Uncharacterized protein (Tc00.1047053510525.40), Trypanosoma cruzi [Q4D6W5]

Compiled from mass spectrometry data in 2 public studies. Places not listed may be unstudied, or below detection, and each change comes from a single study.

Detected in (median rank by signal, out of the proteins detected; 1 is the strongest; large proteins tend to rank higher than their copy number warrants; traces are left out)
- amastigotes | #1100 of 4700 (1 study)
- cultured cells (Trypanosoma cruzi with Rattus norvegicus) | #1000 of 3100 (1 study)
- trypomastigotes | #1300 of 3400 (1 study)
- cultured cells | #1300 of 3200 (1 study)
- epimastigotes | #2100 of 7500 (1 study)